mbtF (Peptide synthetase MbtF (peptide synthase)) in Mycobacterium tuberculosis

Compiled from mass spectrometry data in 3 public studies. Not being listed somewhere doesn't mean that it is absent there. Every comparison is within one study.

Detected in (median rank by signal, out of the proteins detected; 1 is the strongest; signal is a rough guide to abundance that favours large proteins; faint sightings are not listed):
* cultured cells — no. 1600 of 2500 (2 studies, 1500 to 1800)

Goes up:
* telaprevir vs untreated, in cell pellets of Mycobacterium tuberculosis cultures: 2.9-fold (n=3)
* streptomycin and telaprevir vs streptomycin alone, in cell pellets of Mycobacterium tuberculosis cultures: 2-fold (n=3)

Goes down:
* corramycin (0.125x MIC, 5 d) vs DMSO, in Mycobacterium tuberculosis H37Ra cells grown in 7H9 medium with OADC: 1.5-fold (n=4)